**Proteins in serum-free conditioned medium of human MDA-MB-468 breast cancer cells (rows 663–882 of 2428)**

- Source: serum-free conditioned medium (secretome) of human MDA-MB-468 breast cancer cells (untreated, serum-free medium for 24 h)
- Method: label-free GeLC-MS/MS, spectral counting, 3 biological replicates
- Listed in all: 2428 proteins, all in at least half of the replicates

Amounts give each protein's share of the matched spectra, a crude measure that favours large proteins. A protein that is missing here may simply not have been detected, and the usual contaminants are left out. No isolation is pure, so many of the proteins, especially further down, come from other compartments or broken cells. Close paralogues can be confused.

PRMT5 (Protein arginine N-methyltransferase 5): 360 ppm, known location: cytoplasm and nucleus; F11R (Junctional adhesion molecule A): 360 ppm, known location: cell junction and tight junction; ANXA11/ANXA13 (Annexin A11): 360 ppm, known location: cytoplasm and melanosome; IGSF3 (Immunoglobulin superfamily member 3): 360 ppm, known location: membrane; GMDS (GDP-mannose 4,6 dehydratase): 360 ppm; CANX (Calnexin): 350 ppm, known location: endoplasmic reticulum and mitochondrion; MCM6 (DNA replication licensing factor MCM6): 350 ppm, known location: nucleus and chromosome; PTPRS (Receptor-type tyrosine-protein phosphatase S): 350 ppm, known location: cell membrane and cell projection; CLUH (Clustered mitochondria protein homolog): 350 ppm, known location: cytoplasm and cytoplasmic granule; RPA1 (Replication protein A 70 kDa DNA-binding subunit): 350 ppm, known location: nucleus and pml body; TPT1 (Translationally-controlled tumor protein): 350 ppm, known location: cytoplasm; SAFB2 (Scaffold attachment factor B2): 350 ppm, known location: cytoplasm and nucleus; UBR4 (E3 ubiquitin-protein ligase UBR4): 350 ppm, known location: cytoplasm and cytoskeleton; NT5DC1 (5'-nucleotidase domain-containing protein 1): 350 ppm; PSMD13 (26S proteasome non-ATPase regulatory subunit 13): 350 ppm; SPINT2 (Kunitz-type protease inhibitor 2): 350 ppm, known location: cell membrane and cytoplasm; ALDH16A1 (Aldehyde dehydrogenase family 16 member A1): 350 ppm; CPVL (Probable serine carboxypeptidase CPVL): 350 ppm; PAM (Peptidyl-glycine alpha-amidating monooxygenase): 350 ppm, known location: cytoplasmic vesicle and secretory vesicle membrane; CBX3 (Chromobox protein homolog 3): 350 ppm, known location: nucleus; NCKAP1 (Nck-associated protein 1): 350 ppm, known location: cell membrane and cell projection; PIN1/PIN1P1 (Peptidyl-prolyl cis-trans isomerase NIMA-interacting 1): 350 ppm, known location: nucleus and cytoplasm; MAP4 (Microtubule-associated protein 4): 350 ppm, known location: cytoplasm and cytoskeleton; SMC2 (Structural maintenance of chromosomes protein 2): 350 ppm, known location: nucleus and cytoplasm; EML2 (Echinoderm microtubule-associated protein-like 2): 350 ppm, known location: cytoplasm and cytoskeleton; RPL7 (Large ribosomal subunit protein uL30): 340 ppm, known location: cytoplasm.
RBBP4 (Histone-binding protein RBBP4): 340 ppm, known location: nucleus and chromosome; MOV10 (Helicase MOV-10): 340 ppm, known location: cytoplasm and p-body; RPS2 (Small ribosomal subunit protein uS5): 340 ppm, known location: cytoplasm and nucleus; RCN1 (Reticulocalbin-1): 340 ppm, known location: endoplasmic reticulum; PTBP1 (Polypyrimidine tract-binding protein 1): 340 ppm, known location: nucleus; NACA (Nascent polypeptide-associated complex subunit alpha, muscle-specific form): 340 ppm, known location: cytoplasm and nucleus; MATR3 (Matrin-3): 340 ppm, known location: nucleus; GNPDA1 (Glucosamine-6-phosphate deaminase 1): 340 ppm, known location: cytoplasm; CBS (Cystathionine beta-synthase): 340 ppm, known location: cytoplasm and nucleus; IDE (Insulin-degrading enzyme): 340 ppm, known location: cytoplasm and cytosol; NASP (Nuclear autoantigenic sperm protein): 340 ppm, known location: cytoplasm and nucleus; RPS4X/RPS4Y1/RPS4Y2 (Small ribosomal subunit protein eS4, X isoform): 340 ppm, known location: cytoplasm and nucleus; DCTN1 (Dynactin subunit 1): 340 ppm, known location: cytoplasm and cytoskeleton; PDXK (Pyridoxal kinase): 340 ppm, known location: cytoplasm and cytosol; KYAT3 (Kynurenine--oxoglutarate transaminase 3): 330 ppm; GNAI3 (Guanine nucleotide-binding protein G(i) subunit alpha-3): 330 ppm, known location: cytoplasm and cell membrane; OSBP/OSBP2 (Oxysterol-binding protein 1): 330 ppm, known location: cytoplasm and cytosol; RAB7A (Ras-related protein Rab-7a): 330 ppm, known location: cytoplasmic vesicle and phagosome membrane; CTSV (Cathepsin L2): 330 ppm, known location: lysosome; GLUD1 (Glutamate dehydrogenase 1, mitochondrial): 330 ppm, known location: mitochondrion and endoplasmic reticulum; BLVRB (Flavin reductase (NADPH)): 330 ppm, known location: cytoplasm; ASNS (Asparagine synthetase [glutamine-hydrolyzing]): 330 ppm; PPT1 (Palmitoyl-protein thioesterase 1): 330 ppm, known location: lysosome and secreted; PPP5C (Serine/threonine-protein phosphatase 5): 330 ppm, known location: nucleus and cytoplasm; RPS12 (Small ribosomal subunit protein eS12): 330 ppm, known location: cytoplasm and nucleus; BZW1 (eIF5-mimic protein 2): 330 ppm.
HMGB3 (High mobility group protein B3): 330 ppm, known location: nucleus and chromosome; IGFBP7 (Insulin-like growth factor-binding protein 7): 320 ppm, known location: secreted; ADGRG1 (Adhesion G-protein coupled receptor G1): 320 ppm, known location: cell membrane and secreted; GOLM1 (Golgi membrane protein 1): 320 ppm, known location: Golgi; CDCP1 (CUB domain-containing protein 1): 320 ppm, known location: cell membrane and secreted; NIT2 (Omega-amidase NIT2): 320 ppm, known location: cytoplasm; EIF4G1 (Eukaryotic translation initiation factor 4 gamma 1): 320 ppm, known location: cytoplasm and nucleus; SF3B2 (Splicing factor 3B subunit 2): 320 ppm, known location: nucleus; SNRPA (U1 small nuclear ribonucleoprotein A): 320 ppm, known location: nucleus; CPNE2 (Copine-2): 320 ppm, known location: cytoplasm and nucleus; NUDT21 (Cleavage and polyadenylation specificity factor subunit 5): 320 ppm, known location: nucleus and cytoplasm; LRRFIP1 (Leucine-rich repeat flightless-interacting protein 1): 320 ppm, known location: nucleus and cytoplasm; TSG101 (Tumor susceptibility gene 101 protein): 320 ppm, known location: cytoplasm and early endosome membrane; TPP1 (Tripeptidyl-peptidase 1): 320 ppm, known location: lysosome and melanosome; COPG1 (Coatomer subunit gamma-1): 320 ppm, known location: cytoplasm and Golgi; DDX21 (Nucleolar RNA helicase 2): 320 ppm, known location: nucleus and nucleolus; PCMT1 (Protein-L-isoaspartate(D-aspartate) O-methyltransferase): 320 ppm, known location: cytoplasm and cytosol; PLAUR (Urokinase plasminogen activator surface receptor): 310 ppm, known location: cell membrane and cell projection; AHSA1 (Activator of 90 kDa heat shock protein ATPase homolog 1): 310 ppm, known location: cytoplasm and cytosol; EXT2 (Exostosin-2): 310 ppm, known location: Golgi and endoplasmic reticulum; EIF4A3 (Eukaryotic initiation factor 4A-III): 310 ppm, known location: nucleus and cytoplasm; TBCA (Tubulin-specific chaperone A): 310 ppm, known location: cytoplasm and cytoskeleton; GSPT1/GSPT2 (Eukaryotic peptide chain release factor GTP-binding subunit ERF3A): 310 ppm; UBE2N (Ubiquitin-conjugating enzyme E2 N): 310 ppm, known location: nucleus and cytoplasm; PPM1G (Protein phosphatase 1G): 310 ppm, known location: cytoplasm and membrane; CREG1 (Protein CREG1): 310 ppm, known location: secreted.
EIF3M (Eukaryotic translation initiation factor 3 subunit M): 310 ppm, known location: cytoplasm; ROCK2 (Rho-associated protein kinase 2): 310 ppm, known location: cytoplasm and cell membrane; ADSL (Adenylosuccinate lyase): 310 ppm; PLCB3 (1-phosphatidylinositol 4,5-bisphosphate phosphodiesterase beta-3): 310 ppm, known location: cytoplasm and membrane; S100A9 (Protein S100-A9): 310 ppm, known location: secreted and cytoplasm; CYRIB (CYFIP-related Rac1 interactor B): 310 ppm, known location: membrane and mitochondrion; RPL18 (Large ribosomal subunit protein eL18): 310 ppm, known location: cytoplasm and cytosol; MAGOHB (Protein mago nashi homolog 2): 300 ppm, known location: nucleus; RTCB (RNA-splicing ligase RtcB homolog): 300 ppm, known location: nucleus and cytoplasm; UBE2L3/UBE2L5 (Ubiquitin-conjugating enzyme E2 L3): 300 ppm, known location: nucleus and cytoplasm; PRDX4 (Peroxiredoxin-4): 300 ppm, known location: cytoplasm and endoplasmic reticulum; NECTIN2 (Nectin-2): 300 ppm, known location: cell membrane; DDAH2 (Putative hydrolase DDAH2): 300 ppm, known location: cytoplasm and mitochondrion; PUF60 (Poly(U)-binding-splicing factor PUF60): 300 ppm, known location: nucleus; GALNT10/GALNTL6 (Polypeptide N-acetylgalactosaminyltransferase 10): 300 ppm, known location: Golgi; RPS8 (Small ribosomal subunit protein eS8): 300 ppm, known location: cytoplasm and membrane; NEO1 (Neogenin): 300 ppm, known location: cell membrane; NAPA (Alpha-soluble NSF attachment protein): 300 ppm, known location: cell membrane; CSF1 (Macrophage colony-stimulating factor 1): 300 ppm, known location: cell membrane and secreted; EIF3E (Eukaryotic translation initiation factor 3 subunit E): 300 ppm, known location: cytoplasm and nucleus; PSMC6 (26S proteasome regulatory subunit 10B): 300 ppm, known location: cytoplasm and nucleus; CAB39 (Calcium-binding protein 39): 300 ppm, known location: cytoplasm; RAB1B/RAB1C (Ras-related protein Rab-1B): 300 ppm, known location: cytoplasm and membrane; AP1B1 (AP-1 complex subunit beta-1): 300 ppm, known location: Golgi and cytoplasmic vesicle; SDC1 (Syndecan-1): 290 ppm, known location: membrane and secreted; DNM2 (Dynamin-2): 290 ppm, known location: cytoplasm and cytoskeleton.
RPL30 (Large ribosomal subunit protein eL30): 290 ppm, known location: cytoplasm; GRB2 (Growth factor receptor-bound protein 2): 290 ppm, known location: nucleus and cytoplasm; UROD (Uroporphyrinogen decarboxylase): 290 ppm, known location: cytoplasm and cytosol; RPS18 (Small ribosomal subunit protein uS13): 290 ppm, known location: cytoplasm; RPS9 (Small ribosomal subunit protein uS4): 290 ppm, known location: cytoplasm and nucleus; HNRNPUL1 (Heterogeneous nuclear ribonucleoprotein U-like protein 1): 290 ppm, known location: nucleus; CDH3 (Cadherin-3): 290 ppm, known location: cell membrane; PSMB6 (Proteasome subunit beta type-6): 290 ppm, known location: cytoplasm and nucleus; SEC31A (Protein transport protein Sec31A): 290 ppm, known location: cytoplasm and cytoplasmic vesicle; DIAPH1 (Protein diaphanous homolog 1): 290 ppm, known location: cell membrane and cell projection; HNRNPA0 (Heterogeneous nuclear ribonucleoprotein A0): 290 ppm, known location: nucleus; SRSF3 (Serine/arginine-rich splicing factor 3): 290 ppm, known location: nucleus and cytoplasm; MYO1B (Unconventional myosin-Ib): 290 ppm; ME1 (NADP-dependent malic enzyme): 290 ppm, known location: cytoplasm; ERP29 (Endoplasmic reticulum resident protein 29): 290 ppm, known location: endoplasmic reticulum and melanosome; ADK (Adenosine kinase): 290 ppm, known location: nucleus and cytoplasm; EBF2 (Transcription factor COE2): 290 ppm, known location: nucleus; B3GNT3 (N-acetyllactosaminide beta-1,3-N-acetylglucosaminyltransferase 3): 290 ppm, known location: Golgi; CCAR2 (Cell cycle and apoptosis regulator protein 2): 290 ppm, known location: nucleus and cytoplasm; XPOT (Exportin-T): 290 ppm, known location: nucleus and cytoplasm; IARS1 (Isoleucine--tRNA ligase, cytoplasmic): 280 ppm, known location: cytoplasm and cytosol; CORO1C/CORO6 (Coronin-1C): 280 ppm, known location: cell membrane and cell projection; GLRX3 (Glutaredoxin-3): 280 ppm, known location: cytoplasm and cytosol; IST1 (IST1 homolog): 280 ppm, known location: cytoplasmic vesicle and cytoplasm; GNB2 (Guanine nucleotide-binding protein G(I)/G(S)/G(T) subunit beta-2): 280 ppm, known location: cytoplasm and perinuclear region; SRSF7 (Serine/arginine-rich splicing factor 7): 280 ppm, known location: nucleus and cytoplasm.
PSME3 (Proteasome activator complex subunit 3): 280 ppm, known location: nucleus and cytoplasm; ARRDC1 (Arrestin domain-containing protein 1): 280 ppm, known location: cell membrane; CAPZA2 (F-actin-capping protein subunit alpha-2): 280 ppm; MYL12A/MYL12B (Myosin regulatory light chain 12A): 280 ppm; BAG6 (Large proline-rich protein BAG6): 280 ppm, known location: cytoplasm and cytosol; SSBP1 (Single-stranded DNA-binding protein, mitochondrial): 280 ppm, known location: mitochondrion; SLC2A1 (Solute carrier family 2, facilitated glucose transporter member 1): 280 ppm, known location: cell membrane and melanosome; EEA1 (Early endosome antigen 1): 280 ppm, known location: cytoplasm and early endosome membrane; COPS6 (COP9 signalosome complex subunit 6): 280 ppm, known location: nucleus and cytoplasm; CDK1 (Cyclin-dependent kinase 1): 280 ppm, known location: nucleus and cytoplasm; MAPK1 (Mitogen-activated protein kinase 1): 280 ppm, known location: cytoplasm and cytoskeleton; ALDH7A1 (Alpha-aminoadipic semialdehyde dehydrogenase): 280 ppm, known location: cytoplasm and cytosol; S100A14 (Protein S100-A14): 270 ppm, known location: cytoplasm; RBP1 (Retinol-binding protein 1): 270 ppm, known location: cytoplasm and lipid droplet; MAPRE1 (Microtubule-associated protein RP/EB family member 1): 270 ppm, known location: cytoplasm and cytoskeleton; RPS11 (Small ribosomal subunit protein uS17): 270 ppm, known location: cytoplasm and nucleus; ADH5 (Alcohol dehydrogenase class-3): 270 ppm, known location: cytoplasm; CDV3 (Protein CDV3 homolog): 270 ppm, known location: cytoplasm; CLIP1 (CAP-Gly domain-containing linker protein 1): 270 ppm, known location: cytoplasm and cytoskeleton; DCTN2 (Dynactin subunit 2): 270 ppm, known location: cytoplasm and cytoskeleton; S100A6 (Protein S100-A6): 270 ppm, known location: nucleus and cytoplasm; LAMP1 (Lysosome-associated membrane glycoprotein 1): 270 ppm, known location: lysosome and endosome membrane; RAB6A (Ras-related protein Rab-6A): 270 ppm, known location: Golgi and cytoplasmic vesicle; APRT (Adenine phosphoribosyltransferase): 270 ppm, known location: cytoplasm; GEMIN5 (Gem-associated protein 5): 270 ppm, known location: nucleus and nucleoplasm; TBL1XR1/TBL1X/TBL1Y (F-box-like/WD repeat-containing protein TBL1XR1): 270 ppm, known location: nucleus.
CSRP1 (Cysteine and glycine-rich protein 1): 270 ppm, known location: nucleus; GOLGB1/CGAS (Golgin subfamily B member 1): 270 ppm, known location: Golgi; XYLT2 (Xylosyltransferase 2): 270 ppm, known location: Golgi and secreted; SMS (Spermine synthase): 270 ppm; DCPS (m7GpppX diphosphatase): 270 ppm, known location: cytoplasm and nucleus; ATP6V1B1 (V-type proton ATPase subunit B, kidney isoform): 260 ppm, known location: apical cell membrane and basolateral cell membrane; PRCP (Lysosomal Pro-X carboxypeptidase): 260 ppm, known location: lysosome; SERPINH1 (Serpin H1): 260 ppm, known location: endoplasmic reticulum; PSMC3 (26S proteasome regulatory subunit 6A): 260 ppm, known location: cytoplasm and nucleus; EIF1AX/EIF1AY (Eukaryotic translation initiation factor 1A, X-chromosomal): 260 ppm, known location: cytoplasm; DCBLD1 (Discoidin, CUB and LCCL domain-containing protein 1): 260 ppm, known location: membrane; IMPDH2 (Inosine-5'-monophosphate dehydrogenase 2): 260 ppm, known location: cytoplasm and nucleus; RNASET2 (Ribonuclease T2): 260 ppm, known location: secreted and lysosome; S100A16 (Protein S100-A16): 260 ppm, known location: nucleus and nucleolus; SMARCC2 (SWI/SNF complex subunit SMARCC2): 260 ppm, known location: nucleus; HNRNPA3 (Heterogeneous nuclear ribonucleoprotein A3): 260 ppm, known location: nucleus; ACBD3 (Golgi resident protein GCP60): 260 ppm, known location: Golgi and mitochondrion; S100A11 (Protein S100-A11): 260 ppm, known location: cytoplasm and nucleus; TXNDC17 (Thioredoxin domain-containing protein 17): 260 ppm, known location: cytoplasm; MTREX (Exosome RNA helicase MTR4): 260 ppm, known location: nucleus and nucleoplasm; PSMD14 (26S proteasome non-ATPase regulatory subunit 14): 260 ppm; OSMR (Oncostatin-M-specific receptor subunit beta): 260 ppm, known location: membrane; PSMC4 (26S proteasome regulatory subunit 6B): 260 ppm, known location: cytoplasm and nucleus; ULBP2/RAET1G/RAET1L (UL16-binding protein 2): 260 ppm, known location: cell membrane and endoplasmic reticulum; QPRT (Nicotinate-nucleotide pyrophosphorylase [carboxylating]): 260 ppm; HNRNPDL (Heterogeneous nuclear ribonucleoprotein D-like): 260 ppm, known location: nucleus and cytoplasm.
CUL4B (Cullin-4B): 260 ppm, known location: cytoplasm and nucleus; BUB3 (Mitotic checkpoint protein BUB3): 260 ppm, known location: nucleus and chromosome; EPS15 (Epidermal growth factor receptor substrate 15): 260 ppm, known location: cytoplasm and cell membrane; DYNC1I2/DYNC1I1 (Cytoplasmic dynein 1 intermediate chain 2): 260 ppm, known location: cytoplasm and cytoskeleton; NLN (Neurolysin, mitochondrial): 260 ppm, known location: mitochondrion and cytoplasm; DNPH1 (5-hydroxymethyl-dUMP N-hydrolase): 250 ppm, known location: cytoplasm and nucleus; BROX (BRO1 domain-containing protein BROX): 250 ppm, known location: nucleus; UGGT1 (UDP-glucose:glycoprotein glucosyltransferase 1): 250 ppm, known location: endoplasmic reticulum; HMGB2 (High mobility group protein B2): 250 ppm, known location: nucleus and chromosome; GNAI2/GNAT1/GNAT2/… (Guanine nucleotide-binding protein G(i) subunit alpha-2): 250 ppm, known location: cytoplasm and cytoskeleton; ACOT7/ACOT7L (Cytosolic acyl coenzyme A thioester hydrolase): 250 ppm, known location: cytoplasm and cytosol; ALDH9A1 (4-trimethylaminobutyraldehyde dehydrogenase): 250 ppm, known location: cytoplasm and cytosol; CD46 (Membrane cofactor protein): 250 ppm, known location: cytoplasmic vesicle and secretory vesicle; PTPA (Serine/threonine-protein phosphatase 2A activator): 250 ppm, known location: cytoplasm and nucleus; TNPO3 (Transportin-3): 250 ppm, known location: nucleus and cytoplasm; ACO2 (Aconitate hydratase, mitochondrial): 250 ppm, known location: mitochondrion; LIPG (Endothelial lipase): 250 ppm, known location: secreted; GLUL (Glutamine synthetase): 250 ppm, known location: cytoplasm and cytosol; PSMB3 (Proteasome subunit beta type-3): 250 ppm, found in 2 of 3, known location: cytoplasm and nucleus; SUB1 (Activated RNA polymerase II transcriptional coactivator p15): 250 ppm, known location: nucleus; CAPN2 (Calpain-2 catalytic subunit): 250 ppm, known location: cytoplasm and cell membrane; PLRG1 (Pleiotropic regulator 1): 250 ppm, known location: nucleus; ACTR1A (Alpha-centractin): 250 ppm, known location: cytoplasm and cytoskeleton; PAIP1 (Polyadenylate-binding protein-interacting protein 1): 250 ppm, known location: cytoplasm; BLMH (Bleomycin hydrolase): 250 ppm, known location: cytoplasm and cytoplasmic granule; RAP1B/RAP1BL (Ras-related protein Rap-1b): 250 ppm, known location: cell membrane and cytoplasm.
LYPD3 (Ly6/PLAUR domain-containing protein 3): 250 ppm, known location: cell membrane; VASP (Vasodilator-stimulated phosphoprotein): 250 ppm, known location: cytoplasm and cytoskeleton; SEMA4B (Semaphorin-4B): 240 ppm, known location: membrane; CRK (Adapter molecule crk): 240 ppm, known location: cytoplasm and cell membrane; KHDRBS1/KHDRBS2 (KH domain-containing, RNA-binding, signal transduction-associated protein 1): 240 ppm, known location: nucleus and cytoplasm; LMNB2 (Lamin-B2): 240 ppm, known location: nucleus; YES1/FYN/FGR (Tyrosine-protein kinase Yes): 240 ppm, known location: cell membrane and cytoplasm; PSMD5 (26S proteasome non-ATPase regulatory subunit 5): 240 ppm; MINPP1 (Multiple inositol polyphosphate phosphatase 1): 240 ppm, known location: endoplasmic reticulum and secreted; PSMD4/PIPSL (26S proteasome non-ATPase regulatory subunit 4): 240 ppm; CACHD1 (VWFA and cache domain-containing protein 1): 240 ppm, known location: membrane; EML4 (Echinoderm microtubule-associated protein-like 4): 240 ppm, known location: cytoplasm and cytoskeleton.